**RPN1 (Dolichyl-diphosphooligosaccharide--protein glycosyltransferase subunit 1) in Gallus gallus**

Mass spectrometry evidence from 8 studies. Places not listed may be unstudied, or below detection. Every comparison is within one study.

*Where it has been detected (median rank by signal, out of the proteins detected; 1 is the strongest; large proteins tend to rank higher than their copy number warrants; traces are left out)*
- bursa of Fabricius (Gallus gallus with Reticuloendotheliosis virus): no. 110 of 5600 (1 study)
- DT40 cells: no. 140 of 6100 (1 study)
- chondrogenic micromass culture: no. 230 of 5900 (1 study)
- midbrain: no. 310 of 5800 (1 study)
- liver: no. 220 of 1200 (1 study)
- breast muscle: no. 670 of 1300 (1 study)

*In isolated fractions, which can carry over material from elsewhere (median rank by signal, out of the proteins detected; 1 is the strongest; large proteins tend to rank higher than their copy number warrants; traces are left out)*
- pectoralis major muscle, sarcoplasmic reticulum: no. 220 of 1700 (1 study)

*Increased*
- day 15 vs day 1 of chondrogenic culture — chondrogenic micromass cultures from chicken embryonic limb bud chondroprogenitor cells — 1.9-fold (n=3)
- day 6 vs day 1 of chondrogenic culture — chondrogenic micromass cultures from chicken embryonic limb bud chondroprogenitor cells — 1.7-fold (n=3)

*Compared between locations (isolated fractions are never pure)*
- migrasomes (collagen) vs cell body — Gallus gallus embryo cells — 4.4-fold higher (n=3)